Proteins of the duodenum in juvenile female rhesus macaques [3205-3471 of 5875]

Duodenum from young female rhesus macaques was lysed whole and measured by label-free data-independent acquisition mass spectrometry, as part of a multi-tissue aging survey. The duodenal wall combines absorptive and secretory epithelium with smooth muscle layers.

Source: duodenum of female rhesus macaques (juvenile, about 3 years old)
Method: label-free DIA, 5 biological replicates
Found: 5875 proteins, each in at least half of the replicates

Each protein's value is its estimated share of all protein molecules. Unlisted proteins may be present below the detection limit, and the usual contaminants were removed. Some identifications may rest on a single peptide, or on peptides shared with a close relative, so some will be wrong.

3205. EGK_07189, Protein transport protein sec16 [G7NF70] [13 ppm]
3206. EIF2B3, Translation initiation factor eIF2B subunit gamma [F7GGU0] [13 ppm]
3207. ARHGEF1, Rho guanine nucleotide exchange factor 1 [A0A1D5Q866] [13 ppm]
3208. XRN2, 5'-3' exoribonuclease [H9FRE3] [13 ppm]
3209. STARD5, StAR related lipid transfer domain containing 5 [F7BSW5] [13 ppm]
3210. RPA3, Replication protein A 14 kDa subunit [F6TGA8] [13 ppm]
3211. APCS, Pentraxin family member [F7H1V9] [13 ppm]
3212. FUT3rh, Fucosyltransferase [Q8WNP2] [13 ppm, found in 4 of 5]
3213. LIMK2, E3 ubiquitin-protein ligase RNF [F6YXQ1] [13 ppm]
3214. ARFGAP3, ADP-ribosylation factor GTPase-activating protein 3 [A0A1D5RA25] [13 ppm]
3215. PELO, Protein pelota homolog [F7GLR6] [13 ppm]
3216. MVD, Diphosphomevalonate decarboxylase [F7D4H8] [13 ppm]
3217. A0A1D5RIQ4 [13 ppm]
3218. TRADD, Tumor necrosis factor receptor type 1-associated DEATH domain protein [H9ZES5] [13 ppm]
3219. EGK_19873, Uncharacterized protein [G7N2H7] [13 ppm]
3220. PLPP3, Phospholipid phosphatase 3 [F6WFB2] [13 ppm, found in 4 of 5]
3221. A0A0H4LHR0, Immunglobulin light chain variable region [13 ppm]
3222. CARS2, Probable cysteine--tRNA ligase, mitochondrial [H9F349] [13 ppm]
3223. PLCG1, 1-phosphatidylinositol 4,5-bisphosphate phosphodiesterase gamma [A0A1D5R8E9] [13 ppm]
3224. DNAJC10, DnaJ homolog subfamily C member 10 [A0A1D5Q0W8] [13 ppm]
3225. PLA2G2A, Phospholipase A2 [F7EHU8] [13 ppm, found in 4 of 5]
3226. NOP2, Nucleolar protein 1 [A0A1D5Q3S2] [13 ppm]
3227. MBL1, Mannose-binding protein C [F7H263] [13 ppm]
3228. CDK19, cyclin-dependent kinase [A0A1D5Q0C6] [13 ppm]
3229. NBAS, NBAS subunit of NRZ tethering complex [F7F4R5] [13 ppm]
3230. THTPA, Thiamine-triphosphatase [A0A1D5QKN1] [13 ppm]
3231. EPS15L1, Epidermal growth factor receptor substrate 15-like 1 [A0A1D5QFR2] [13 ppm]
3232. POLE3, DNA polymerase epsilon subunit 3 [F7EVY7] [13 ppm, found in 4 of 5]
3233. ACOT9, Acyl-CoA thioesterase 9 [F6ZBG5] [13 ppm]
3234. MAIP1, Matrix AAA peptidase interacting protein 1 [G7N8L6] [13 ppm]
3235. CCDC124, Coiled-coil domain containing 124 [A0A1D5QAG8] [13 ppm]
3236. STAM2, Signal transducing adaptor molecule 2 [F7B1Q8] [13 ppm]
3237. A0A1D5R143 [13 ppm]
3238. KLHDC4, Kelch domain-containing protein 4 isoform 1 [G7NPH1] [13 ppm]
3239. F7EC16 [13 ppm, found in 4 of 5]
3240. GOLPH3L, Golgi phosphoprotein 3-like [F7B4L7] [13 ppm]
3241. UBR4, Ubiquitin protein ligase E3 component n-recognin 4 [F7H1W6] [13 ppm]
3242. EGK_15144, Small integral membrane protein 8 [F7ABF5] [13 ppm]
3243. ALDH1L2, 10-formyltetrahydrofolate dehydrogenase [F6W9P8] [13 ppm]
3244. CCDC47, PAT complex subunit CCDC47 [F7AHG4] [13 ppm]
3245. SDC4, Syndecan [F7FE95] [13 ppm, found in 4 of 5]
3246. TAOK1, non-specific serine/threonine protein kinase [H9ENH7] [13 ppm]
3247. A0A1D5R120 [13 ppm]
3248. A0A1D5RD80 [13 ppm]
3249. CD160, CD160 antigen [F7HQP2] [13 ppm, found in 4 of 5]
3250. A0A1D5R909 [13 ppm, found in 4 of 5]
3251. THAP11, THAP domain-containing protein 11 [F6ZKC9] [13 ppm, found in 4 of 5]
3252. EGK_15513, Afadin [G7MR78] [13 ppm, found in 4 of 5]
3253. A0A1D5Q3F5 [13 ppm]
3254. EGK_00146, HSac2 domain-containing protein [G7MGH9] [13 ppm, found in 4 of 5]
3255. VPS26B, VPS26, retromer complex component B [A0A1D5Q748] [13 ppm]
3256. SERPINF1, Serpin family F member 1 [F6ZGR2] [13 ppm]
3257. A0A1D5R074 [13 ppm, found in 4 of 5]
3258. PDS5B, PDS5 cohesin associated factor B [A0A1D5QBR0] [13 ppm]
3259. MECR, Enoyl-[acyl-carrier-protein] reductase, mitochondrial [F6RDJ9] [13 ppm]
3260. F7H436 [13 ppm]
3261. CPSF6, Cleavage and polyadenylation specificity factor subunit 6 [A0A1D5R0C8] [13 ppm]
3262. LNPK, Endoplasmic reticulum junction formation protein lunapark [A0A1D5R5A2] [13 ppm]
3263. USP47, Ubiquitin carboxyl-terminal hydrolase 47 [F6WNB6] [13 ppm]
3264. EGK_21345, Ig-like domain-containing protein [G8F1L6] [13 ppm, found in 4 of 5]
3265. A0A1D5REJ0 [13 ppm, found in 4 of 5]
3266. PRRC2C, Proline rich coiled-coil 2C [F7GIJ3] [13 ppm]
3267. F7HMJ1 [13 ppm, found in 4 of 5]
3268. BORCS5, BLOC-1-related complex subunit 5 [A0A1D5QKR1] [13 ppm]
3269. F6W6B2, Ig-like domain-containing protein [13 ppm, found in 3 of 5]
3270. LRRC16A, Leucine-rich repeat-containing protein 16A isoform 1 [I0FT79] [13 ppm]
3271. A0A1D5RCQ1 [13 ppm]
3272. ADNP, Activity-dependent neuroprotector homeobox protein [F7H2B6] [13 ppm, found in 3 of 5]
3273. EGK_20887, Lysosome-associated membrane glycoprotein 2 [F6TJH8] [13 ppm]
3274. F7B2W8 [13 ppm]
3275. EGK_11745, Anoctamin [G7MIW9] [13 ppm, found in 4 of 5]
3276. STXBP3, Syntaxin-binding protein 3 [A0A1D5Q6G0] [13 ppm]
3277. AMT, Aminomethyltransferase [A0A1D5QX71] [13 ppm]
3278. EGK_02132, Translin-associated protein X [G7MFQ4] [13 ppm]
3279. SLC16A7, Monocarboxylate transporter 2 [F7HT13] [13 ppm, found in 3 of 5]
3280. A0A1D5Q4G3 [13 ppm, found in 4 of 5]
3281. FCGRT, IgG receptor FcRn large subunit p51 [F7DS92] [13 ppm]
3282. F7C5U8 [13 ppm]
3283. MCM4, DNA replication licensing factor MCM4 [F6SNE5] [13 ppm]
3284. A0A1D5QAG2 [13 ppm]
3285. QPCTL, Glutaminyl-peptide cyclotransferase-like protein [F7E1J2] [13 ppm]
3286. MRPL4, Large ribosomal subunit protein uL4m [G7NKZ4] [13 ppm]
3287. MARK2, Serine/threonine-protein kinase MARK2 [A0A1D5RDC4] [13 ppm]
3288. F6YTN9 [13 ppm, found in 4 of 5]
3289. FUNDC2, FUN14 domain-containing protein 2 [F6QMB1] [13 ppm]
3290. RBM22, Pre-mRNA-splicing factor RBM22 [A0A1D5RB86] [13 ppm]
3291. FLAD1, FAD synthase [F6VZZ3] [13 ppm]
3292. TXLNA, Alpha-taxilin [G7MI83] [13 ppm]
3293. EGK_12150, 3-oxoacyl-[acyl-carrier-protein] synthase, mitochondrial [G7MJY6] [13 ppm]
3294. VPS4A, Beta-2-syntrophin [F6TV85] [13 ppm]
3295. F6ZQK8 [13 ppm]
3296. GAK, Cyclin-G-associated kinase [F7CHX7] [13 ppm]
3297. PTGES3L, Alanyl-tRNA editing protein Aarsd1 [F6PQH0] [13 ppm]
3298. A0A1D5RG16 [13 ppm]
3299. CLIC2, Chloride intracellular channel protein 2 [F6YUR9] [13 ppm]
3300. EGK_06982, NLR family member X1 [G7NCK0] [13 ppm]
3301. A0A1D5Q0R1 [13 ppm, found in 3 of 5]
3302. LOC100425930, Tryptase delta 1 [F7DRM2] [13 ppm, found in 3 of 5]
3303. CNRIP1, CB1 cannabinoid receptor-interacting protein 1 [F7G8D9] [13 ppm]
3304. A0A1D5QGA7 [13 ppm]
3305. F6Q574 [12 ppm]
3306. EGK_05023, EARP and GARP complex-interacting protein 1 [G7NB79] [12 ppm]
3307. H9FND0 [12 ppm]
3308. CCDC93, Coiled-coil domain-containing protein 93 [A0A1D5Q7M7] [12 ppm]
3309. NUP155, Nuclear pore complex protein Nup155 [A0A1D5QL31] [12 ppm]
3310. PRPF38A, Pre-mRNA-splicing factor 38A [H9EQH0] [12 ppm]
3311. RTCA, RNA 3'-terminal phosphate cyclase [F7HIB0] [12 ppm]
3312. THEM6, Protein THEM6 [I2CUF3] [12 ppm]
3313. TOR1AIP2, Torsin A interacting protein 2 [F7CN23] [12 ppm]
3314. GGH, folate gamma-glutamyl hydrolase [F7E4X1] [12 ppm]
3315. F7DTM2 [12 ppm]
3316. A0A1D5QGA5 [12 ppm]
3317. GPR4, G protein-coupled receptor 4 [F6R9Y2] [12 ppm, found in 4 of 5]
3318. CAD, Carbamoyl-phosphate synthetase 2, aspartate transcarbamylase, and dihydroorotase [A0A1D5QNQ2] [12 ppm]
3319. COX20, Cytochrome c oxidase assembly protein COX20, mitochondrial [A0A1D5QVD5] [12 ppm, found in 3 of 5]
3320. ALAD, Delta-aminolevulinic acid dehydratase [H9EVD3] [12 ppm]
3321. BID, BH3-interacting domain death agonist [A0A1D5QH89] [12 ppm, found in 4 of 5]
3322. ACP2, Lysosomal acid phosphatase [F6TCU1] [12 ppm]
3323. ACBD5, Acyl-CoA-binding domain-containing protein 5 [H9G1Q6] [12 ppm, found in 4 of 5]
3324. LOC100428304, AIG1-type G domain-containing protein [A0A1D5R3T7] [12 ppm]
3325. A0A1D5QUA2 [12 ppm]
3326. USP39, ubiquitinyl hydrolase 1 [F6ZVX7] [12 ppm]
3327. CBX1, Chromobox 1 [F7GRX5] [12 ppm, found in 4 of 5]
3328. LOC702827, Gamma-aminobutyric acid receptor-associated protein [A0A1D5RJP8] [12 ppm, found in 4 of 5]
3329. ACTR10, Actin-related protein 10 [H9FX46] [12 ppm]
3330. A0A1D5R907 [12 ppm]
3331. BAZ2A, Bromodomain adjacent to zinc finger domain protein 2A [F6PWL4] [12 ppm, found in 3 of 5]
3332. LARP4B, La ribonucleoprotein 4B [A0A1D5QYJ6] [12 ppm]
3333. BIN2, Bridging integrator 2 [F7FDG5] [12 ppm]
3334. CFAP20, Cilia and flagella associated protein 20 [F7BVN4] [12 ppm]
3335. COL6A5, Collagen alpha-5(VI) chain [F6UGC1] [12 ppm]
3336. ERI3, ERI1 exoribonuclease 3 [F6PT31] [12 ppm]
3337. GGCT, Gamma-glutamylcyclotransferase [F7E821] [12 ppm]
3338. F7A9S3 [12 ppm]
3339. RDH5, Biogenesis of lysosome-related organelles complex 1 subunit 1 [A0A1D5RBW9] [12 ppm]
3340. PYGL, Alpha-1,4 glucan phosphorylase [A0A1D5Q293] [12 ppm]
3341. GTPBP1, GTP-binding protein 1 [A0A1D5REG1] [12 ppm]
3342. GUCY1B1, Guanylate cyclase soluble subunit beta-1 [F7G5W3] [12 ppm]
3343. LRRC1, Leucine-rich repeat-containing protein 1 [A0A1D5QZY0] [12 ppm]
3344. A0A1D5QYN4 [12 ppm]
3345. QKI, KH domain-containing RNA-binding protein QKI [I2CYY5] [12 ppm]
3346. VPS13C, Vacuolar protein sorting 13 homolog C [F7D6L4] [12 ppm]
3347. PPIE, Peptidyl-prolyl cis-trans isomerase E [F6X005] [12 ppm]
3348. ALG13, UDP-N-acetylglucosamine transferase subunit ALG13 [F7CXN6] [12 ppm]
3349. UNC13D, Protein unc-13 homolog D [F7H074] [12 ppm]
3350. F6QED1 [12 ppm, found in 4 of 5]
3351. ITGB5, Integrin beta [F7GE04] [12 ppm, found in 4 of 5]
3352. AMPD2, AMP deaminase [H9FSZ2] [12 ppm]
3353. A0A1D5RJA5 [12 ppm]
3354. A0A1D5QEF1 [12 ppm]
3355. SLC33A1, Acetyl-coenzyme A transporter 1 [G7MJG2] [12 ppm]
3356. F6ZV06 [12 ppm]
3357. COG5, Conserved oligomeric Golgi complex subunit 5 [F6Q4U6] [12 ppm]
3358. PPAT, Amidophosphoribosyltransferase [F7GPV9] [12 ppm]
3359. RAB6B, Ras-related protein Rab-6B [F7DHQ7] [12 ppm]
3360. AKAP1, A-kinase anchor protein 1, mitochondrial [F7E7Y4] [12 ppm]
3361. XPO7, Exportin-7 [H9EP24] [12 ppm]
3362. PAF1, RNA polymerase II-associated factor 1 homolog [G7NNK8] [12 ppm]
3363. PPP2R5A, Serine/threonine-protein phosphatase 2A 56 kDa regulatory subunit [A0A1D5Q6M6] [12 ppm]
3364. WBP2, WW domain binding protein 2 [A0A1D5Q3C3] [12 ppm]
3365. A0A1D5RFT1 [12 ppm]
3366. DNAJB4, DnaJ heat shock protein family (Hsp40) member B4 [H9EQ05] [12 ppm]
3367. RFC1, Replication factor C subunit 1 [A0A1D5RA87] [12 ppm]
3368. CHMP2B, Charged multivesicular body protein 2B [A0A1D5QKG9] [12 ppm]
3369. FN3KRP, protein-ribulosamine 3-kinase [F7FYS5] [12 ppm]
3370. A0A1D5QUH2 [12 ppm, found in 4 of 5]
3371. EGK_06282, Nucleoporin Nup160 [G7NDE9] [12 ppm]
3372. A0A0H4LFQ9, Immunglobulin light chain variable region [12 ppm]
3373. A0A1D5RK01 [12 ppm]
3374. HDGFL3, HDGF like 3 [H9FV36] [12 ppm]
3375. VTI1B, Vesicle transport through interaction with t-SNAREs 1B [F7C233] [12 ppm]
3376. SLC44A1, Choline transporter-like protein [A0A1D5QUP5] [12 ppm]
3377. ABRAXAS2, Abraxas 2, BRISC complex subunit [F7EH83] [12 ppm]
3378. NOLC1, Nucleolar and coiled-body phosphoprotein 1 [A0A1D5R0X1] [12 ppm]
3379. A0A1D5QUL6 [12 ppm]
3380. EIF2AK2, Interferon-induced, double-stranded RNA-activated protein kinase [A0A1D5QPP2] [12 ppm]
3381. NADSYN1, Glutamine-dependent NAD(+) synthetase [F7B8T2] [12 ppm]
3382. F7D7T3 [12 ppm, found in 4 of 5]
3383. WIBG, Partner of Y14 and mago isoform 1 [G7N7A4] [12 ppm]
3384. CDC34, E2 ubiquitin-conjugating enzyme [H9FMP3] [12 ppm]
3385. FUT3'rh, Fucosyltransferase [Q8WNP0] [12 ppm]
3386. RPRD1A, Regulation of nuclear pre-mRNA domain-containing protein [F6ZWD4] [12 ppm]
3387. F7CM14 [12 ppm, found in 4 of 5]
3388. RAD50, DNA repair protein RAD50 [A0A1D5QY99] [12 ppm]
3389. DHX8, ATP-dependent RNA helicase DHX8 [A0A1D5QP06] [12 ppm]
3390. MTFR1L, Mitochondrial fission regulator [F7BDG9] [12 ppm]
3391. F6T7J4 [12 ppm]
3392. WDR48, WD repeat-containing protein 48 [F6TZN2] [12 ppm]
3393. NCF2, Neutrophil cytosol factor 2 [A0A1D5Q5M3] [12 ppm]
3394. GANC, Glucosidase alpha, neutral C [F7G954] [12 ppm]
3395. TTC38, Tetratricopeptide repeat protein 38 [H9FWE7] [12 ppm]
3396. ARHGEF2, Rho guanine nucleotide exchange factor 2 [F7BYT9] [12 ppm]
3397. SCAF4, SR-related CTD associated factor 4 [A0A1D5Q668] [12 ppm]
3398. RTF1, RNA polymerase-associated protein RTF1 homolog [F6SCU9] [12 ppm]
3399. EGK_08731, Signal transducer and activator of transcription [G7NIK9] [12 ppm]
3400. EMILIN2, EMILIN-2 [F6UKQ5] [12 ppm]
3401. AKAP13, A-kinase anchor protein 13 [F6WPW9] [12 ppm]
3402. GGT1, Gamma-glutamyltransferase 1 [H9H2T4] [12 ppm]
3403. PI4KA, Phosphatidylinositol 4-kinase alpha [F6XII4] [12 ppm]
3404. EGK_10584, Small ribosomal subunit protein uS12m [G7NNJ7] [12 ppm]
3405. DCTN4, Dynactin subunit 4 [F7AQ61] [12 ppm]
3406. DHX32, Putative pre-mRNA-splicing factor ATP-dependent RNA helicase DHX32 [F7ERZ7] [12 ppm]
3407. A0A1D5Q7M1 [12 ppm]
3408. NUP58, Nucleoporin 58 [F6XZS8] [12 ppm]
3409. RFC4, Replication factor C subunit 4 [F6S9R5] [12 ppm]
3410. PRPF40A, Pre-mRNA-processing factor 40 homolog A [F7GRV4] [12 ppm]
3411. GLUL, Glutamine synthetase [F7CAM5] [12 ppm]
3412. GREM1, Gremlin-1 [B6EZR1] [12 ppm]
3413. FAM114A2, Protein FAM114A2 [H9EVR8] [12 ppm]
3414. ATP6V0A1, V-type proton ATPase subunit a [F7FMM0] [12 ppm]
3415. UBL4A, Ubiquitin like 4A [F7FHB2] [12 ppm]
3416. LRRC40, Leucine-rich repeat-containing protein 40 [F6T4T3] [12 ppm]
3417. F7H5B5 [12 ppm]
3418. C8A, Complement C8 alpha chain [F6U5Q9] [12 ppm]
3419. A0A1D5RK09 [12 ppm]
3420. GIMAP8, GTPase IMAP family member 8 [F7FRE9] [12 ppm]
3421. ATP2C2, Calcium-transporting ATPase [A0A1D5Q659] [12 ppm, found in 4 of 5]
3422. GRN, Progranulin [F7HAN1] [12 ppm]
3423. NFU1, NFU1 iron-sulfur cluster scaffold homolog, mitochondrial [G7NA86] [12 ppm]
3424. TRNT1, CCA tRNA nucleotidyltransferase 1, mitochondrial [F7DSQ6] [12 ppm]
3425. EMC7, Endoplasmic reticulum membrane protein complex subunit 7 [F7GVU4] [12 ppm]
3426. GCLM, Glutamate--cysteine ligase regulatory subunit [F6RLS0] [12 ppm]
3427. APPL2, DCC-interacting protein 13-beta [H9EUV7] [12 ppm, found in 4 of 5]
3428. PARP4, Poly [ADP-ribose] polymerase [I0FPD7] [12 ppm]
3429. EGK_19911, Retinol-binding protein 4 [G7N2L0] [12 ppm]
3430. A0A1D5RD87 [12 ppm]
3431. EXOSC2, Exosome complex component RRP4 [G7NFJ1] [12 ppm]
3432. NES, Nestin [A0A1D5Q2E6] [12 ppm]
3433. LTF, Lactotransferrin [F7BYZ5] [12 ppm]
3434. G7MGH8 [12 ppm]
3435. EXOSC9, Exosome complex component RRP45 [F6XRD0] [12 ppm]
3436. SEPTIN10, Septin 10 [A0A1D5QPP0] [12 ppm]
3437. EGK_01080, UDENN domain-containing protein [F7HGZ3] [12 ppm]
3438. VRK1, Serine/threonine-protein kinase VRK1 [F7F549] [12 ppm]
3439. SORT1, Sortilin [F6VLF7] [12 ppm]
3440. VPS26C, Vacuolar protein sorting-associated protein 26C [G7MMS9] [12 ppm]
3441. EXOC7, Exocyst complex component 7 [A0A1D5RDL0] [12 ppm]
3442. SST, Somatostatin [F6TGD4] [12 ppm, found in 3 of 5]
3443. KALRN, Kalirin [A0A1D5Q0W4] [12 ppm]
3444. NMI, N-myc and STAT interactor [I0FJN3] [12 ppm]
3445. A0A1D5RFP2 [12 ppm]
3446. CYP2J2, Cytochrome P450 2J2 [H9F486] [12 ppm]
3447. TNS3, Tensin 3 [A0A1D5R7H7] [12 ppm]
3448. G7N9A1 [12 ppm]
3449. MIPEP, Mitochondrial intermediate peptidase [A0A1D5R1X3] [12 ppm]
3450. SMARCC1, SWI/SNF related, matrix associated, actin dependent regulator of chromatin subfamily c member 1 [F7HJJ3] [12 ppm]
3451. SNCG, Gamma-synuclein [G7N202] [12 ppm]
3452. A0A1D5QTZ1 [12 ppm]
3453. GIGYF2, GRB10 interacting GYF protein 2 [F6PUP5] [12 ppm]
3454. PREB, Prolactin regulatory element-binding protein [F6PQ58] [12 ppm]
3455. EGK_14023, Nicotinamide phosphoribosyltransferase [G7MM33] [12 ppm]
3456. EGK_20226, CD99 antigen [G7NS08] [12 ppm, found in 4 of 5]
3457. NECAP2, NECAP endocytosis associated 2 [F7G2X8] [12 ppm]
3458. COL28A1, Collagen alpha-1(XXVIII) chain [A0A1D5R744] [12 ppm, found in 4 of 5]
3459. Q6H2Y0, Beta-actin [12 ppm]
3460. L1CAM, Neural cell adhesion molecule L1 [F7FEV5] [12 ppm]
3461. PRPSAP1, Phosphoribosyl pyrophosphate synthase-associated protein 1 [G7NGX7] [11 ppm]
3462. POLR2A, DNA-directed RNA polymerase subunit [A0A1D5RJ13] [11 ppm]
3463. NOP9, NOP9 nucleolar protein [F6TFH6] [11 ppm]
3464. ZZEF1, Zinc finger ZZ-type and EF-hand domain containing 1 [A0A1D5QC42] [11 ppm]
3465. GTF2F2, General transcription factor IIF subunit 2 [H9ERZ5] [11 ppm, found in 4 of 5]
3466. CRBN, Protein cereblon [A0A1D5R5B6] [11 ppm, found in 4 of 5]
3467. DUSP23, Dual specificity protein phosphatase 23 [F7HEX0] [11 ppm]
3468. A0A1D5R774 [11 ppm]
3469. F6QQW8 [11 ppm]
3470. FNDC3A, Fibronectin type-III domain-containing protein 3A [F6X0Z5] [11 ppm]
3471. A0A1D5R8N0 [11 ppm, found in 4 of 5]